## Fzd7 – Frizzled-7, Mus musculus

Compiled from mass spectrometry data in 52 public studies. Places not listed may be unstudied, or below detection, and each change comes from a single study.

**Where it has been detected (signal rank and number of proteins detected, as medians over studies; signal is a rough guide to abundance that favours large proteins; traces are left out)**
• somites — no. 1700 of 7500 (1 study)
• anterior presomitic mesoderm — no. 1900 of 7500 (1 study)
• spinal cord macrophages — no. 2400 of 8400 (1 study)
• cortical astrocytes — no. 2100 of 6500 (1 study)
• thoracic aorta — no. 2400 of 7900 (1 study)
• superior mesenteric artery — no. 1400 of 2400 (1 study)
• posterior presomitic mesoderm — no. 2900 of 7400 (1 study)
• NIH-3T3 cells — no. 2900 of 6800 (2 studies, 2800 to 3000)
• lung — no. 3500 of 8800 (4 studies, 2200 to 3700)
• glomerulus — no. 3400 of 7400 (2 studies, 2800 to 3900)
• microglia — no. 3400 of 7400 (1 study)
• tenocytes — no. 3200 of 6200 (1 study)
• jejunum — no. 3500 of 7600 (2 studies, 1900 to 5200)
• lung fibroblasts — no. 3500 of 7100 (1 study)
• pancreatic epithelial cells — no. 3100 of 5400 (1 study)
• hepatoma cells — no. 4000 of 8600 (1 study)
• podocytes — no. 3800 of 7400 (1 study)
• kidney glomerulus — no. 4100 of 8800 (1 study)
• fibroblasts — no. 3900 of 7900 (1 study)
• embryo — no. 3300 of 5700 (1 study)
• skeletal muscle — no. 3900 of 7500 (2 studies, 3000 to 4800)
• embryonic fibroblasts — no. 3700 of 6500 (8 studies, middle half 2400 to 4100)
• cerebellum — no. 3700 of 6200 (2 studies, 3100 to 4200)
• colon — no. 4600 of 8800 (1 study)
• embryonic stem cells — no. 4000 of 6600 (4 studies, 2800 to 4700)
• head — no. 3800 of 5800 (1 study)
• ovary — no. 4200 of 6900 (2 studies, 4000 to 4500)
• CGR8 cells — no. 4000 of 6000 (1 study)
• intestine — no. 4700 of 7800 (2 studies, 4300 to 5100)
• hippocampal graft (Homo sapiens with Mus musculus) — no. 5100 of 7600 (1 study)
• pluripotent stem cells — no. 4900 of 7000 (1 study)
• glomeruli — no. 6400 of 9700 (1 study)

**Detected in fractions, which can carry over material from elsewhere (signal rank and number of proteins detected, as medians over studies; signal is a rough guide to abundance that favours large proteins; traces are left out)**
• embryonic stem cells, cell surface — no. 160 of 1000 (1 study)

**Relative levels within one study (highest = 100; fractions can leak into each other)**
• somites 100, anterior presomitic mesoderm 90, posterior presomitic mesoderm 41

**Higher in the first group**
• CYLD-deficient vs wild-type, day 3 of reprogramming, in mouse embryonic fibroblasts and early iPSC colonies during reprogramming with Yamanaka factors: 2.4x (n=3)
• CYLD-deficient vs wild-type, day 4 of reprogramming, in mouse embryonic fibroblasts and early iPSC colonies during reprogramming with Yamanaka factors: 1.6x (n=3)
• 48 h of epiblast-like cell induction vs untreated, in mouse embryonic stem cells (E14TG2a) differentiated towards epiblast-like cells: 4.4x (n=4)
• 72 h of epiblast-like cell induction vs untreated, in mouse embryonic stem cells (E14TG2a) differentiated towards epiblast-like cells: 4.6x (n=4)
• 48 h vs 0 h, in mouse embryonic stem cell-derived gastruloids: 2x (n=3)
• 72 h vs 0 h, in mouse embryonic stem cell-derived gastruloids: quantified only in 72 h (n=3)
• 120 h vs 0 h, in mouse embryonic stem cell-derived gastruloids: 2x (n=3)
• Slc6a6 (TauT) knockout vs wild type, in Lin-negative leukemia stem cells sorted from spleens of leukemic mice: 3.4x (n=5)
• hypoxia vs normoxia, wild type, in murine T cells: 2.6x (n=4)

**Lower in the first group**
• day 3 vs day 0 of reprogramming, wild-type, in mouse embryonic fibroblasts and early iPSC colonies during reprogramming with Yamanaka factors: 2x (n=3)
• day 3 vs day 0 of reprogramming, CYLD-deficient, in mouse embryonic fibroblasts and early iPSC colonies during reprogramming with Yamanaka factors: 1.5x (n=3)
• LPS (24 h) vs untreated, in wild type cells, in immortalized adult-derived mouse microglial (IMG) cells: 4.6x (n=3)
• LPS (24 h) vs untreated, in Kdm5b knockout cells, in immortalized adult-derived mouse microglial (IMG) cells: 3.5x (n=3)
• 4 weeks vs 1 week of age, in kidney of C57BL/6J mice: 3.7x (n=10)
• IgE and IL-33 vs untreated, in cultured primary mouse mast cells: 1.8x (n=4)
• imiquimod with vehicle gel vs vehicle gel only, in back skin of adult mice: 2.1x (n=6)
• 4 weeks vs 1 week of age, in spleen of C57BL/6J mice: 1.7x (n=10)
• smooth muscle-specific LRP1 knockout vs wild type, in superior mesenteric artery of 14-week-old mice: 2.9x (n=4)

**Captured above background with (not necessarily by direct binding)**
• light irradiation (100 mA) vs no light, in biotin-labeled proteins enriched from mouse cerebellum after in vivo photo-proximity labeling with GRID2 nanobody Nb381-DBF and labeling reagent 3 (Hyd-PEG4-dBt): 3.5x (n=2)
• light irradiation (50 mA) vs no light, in biotin-labeled proteins enriched from mouse cerebellum after in vivo photo-proximity labeling with GRID2 nanobody Nb381-DBF and labeling reagent 3 (Hyd-PEG4-dBt): 3.1x (n=2)

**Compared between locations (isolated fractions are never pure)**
• posterior PSM vs anterior PSM, in Mus musculus: 2.1x lower (n=3)

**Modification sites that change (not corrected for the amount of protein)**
• T181 O-GalNAc glycosylation (Q61090): Galnt3 knockout vs wild type, in submandibular gland of six-month-old male mice: 3.2x lower (n=2)